## Dnajc7 DnaJ homolog subfamily C member 7, Rattus norvegicus

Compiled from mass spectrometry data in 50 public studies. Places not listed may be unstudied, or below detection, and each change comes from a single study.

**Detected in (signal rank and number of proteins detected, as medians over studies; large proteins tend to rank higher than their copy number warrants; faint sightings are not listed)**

  spermatocytes | no. 500 of 4300 (1 study)
  spermatids | no. 510 of 4200 (1 study)
  heart primordium | no. 1100 of 7200 (1 study)
  oligodendrocyte precursor cells | no. 760 of 3400 (1 study)
  primitive heart tube | no. 1200 of 7100 (1 study)
  cultured neuronal cells | no. 1100 of 6300 (1 study)
  spinal cord | no. 1200 of 6700 (2 studies, 1100 to 1300)
  INS-1 cells | no. 1100 of 5000 (1 study)
  cortical neurons | no. 1300 of 4700 (1 study)
  INS-1E cells | no. 1500 of 6300 (2 studies, 990 to 2100)
  R28 cells | no. 1300 of 4200 (1 study)
  PC12 cells | no. 1200 of 3700 (2 studies, 890 to 1600)
  RCS cells | no. 1200 of 3400 (1 study)
  testis | no. 1400 of 4400 (2 studies, 1000 to 1700)
  hippocampus | no. 1800 of 6800 (4 studies, 1500 to 3700)
  neurointermediate lobe of pituitary | no. 1900 of 7400 (2 studies, 1800 to 2100)
  thymus | no. 1400 of 3800 (1 study)
  nucleus accumbens | no. 1800 of 5900 (2 studies, 1200 to 2500)
  medial prefrontal cortex | no. 1700 of 4500 (1 study)
  cardiomyocytes | no. 1800 of 4700 (2 studies, 1400 to 2200)
  trigeminal ganglion | no. 2000 of 4800 (1 study)
  NR8383 cells | no. 2300 of 6000 (1 study)
  frontal cortex | no. 2300 of 5800 (2 studies, 1800 to 2700)
  Sertoli cells | no. 2100 of 4400 (1 study)
  lung | no. 2700 of 7600 (2 studies, 2600 to 2900)
  right ventricle | no. 2400 of 5300 (1 study)
  submandibular gland | no. 2200 of 4700 (1 study)
  left ventricle | no. 2400 of 5400 (1 study)
  skeletal muscle | no. 1900 of 3400 (1 study)
  liver | no. 2000 of 3500 (5 studies, 1700 to 3600)
  right atrium | no. 2600 of 5700 (1 study)
  astrocytes | no. 2100 of 3700 (1 study)
  left atrium | no. 2800 of 5600 (1 study)
  heart | no. 2800 of 5500 (4 studies, 1700 to 3600)
  heart left ventricle | no. 2300 of 3600 (2 studies, 2000 to 2600)
  medial amygdala | no. 2900 of 4500 (1 study)
  kidney tubules | no. 3400 of 5900 (1 study)
  kidney | no. 3800 of 7300 (3 studies, 2300 to 4100)
  glomerulus | no. 3600 of 6200 (1 study)
  cerebellar white matter | no. 3400 of 4900 (1 study)
  bone marrow mesenchymal stromal cells | no. 4600 of 7300 (1 study)

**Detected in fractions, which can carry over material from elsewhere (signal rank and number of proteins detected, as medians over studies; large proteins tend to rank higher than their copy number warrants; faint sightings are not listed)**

  INS-1E cells, cytoplasm | no. 1300 of 6800 (1 study)

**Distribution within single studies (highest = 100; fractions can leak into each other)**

  testis 100, skeletal muscle 35, kidney 34, lung 28
  fractions of INS-1E cells: cytoplasm 100, whole 46, membranes 19, nucleus 15

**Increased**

  membrane-enriched fraction of rat L6 myoblast cell line differentiated into myotubes; 3 days of differentiation vs undifferentiated myoblasts: 1.4x (n=3)
  membrane-enriched fraction of rat L6 myoblast cell line differentiated into myotubes; 7-day myotubes vs undifferentiated myoblasts: 1.4x (n=3)

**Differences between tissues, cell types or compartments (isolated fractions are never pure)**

  Rattus norvegicus INS-1E cells; cytoplasm vs total lysate: 1.5x higher (n=3)
  Rattus norvegicus INS-1E cells; membrane fraction vs total lysate: 3x lower (n=3)
  Rattus norvegicus INS-1E cells; nucleus vs total lysate: 2.7x lower (n=3)
  Rattus norvegicus; testis vs kidney: 3.1x higher (n=4)